## Caenorhabditis elegans C53H9.3 30S ribosomal protein S18 [Q2A956]

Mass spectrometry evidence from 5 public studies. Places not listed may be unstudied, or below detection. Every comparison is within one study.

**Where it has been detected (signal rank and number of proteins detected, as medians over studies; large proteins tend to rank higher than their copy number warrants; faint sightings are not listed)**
whole body	no. 2100 of 5200 (2 studies, 1500 to 2700)
whole animal	no. 2400 of 4700 (2 studies, 1800 to 3000)

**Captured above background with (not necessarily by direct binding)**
UV-crosslinked vs non-crosslinked oligo(dT) capture, wild type [oligo(dT) pull-downs from young adult wild-type Caenorhabditis elegans worms]: quantified only in WT crosslinked (n=2)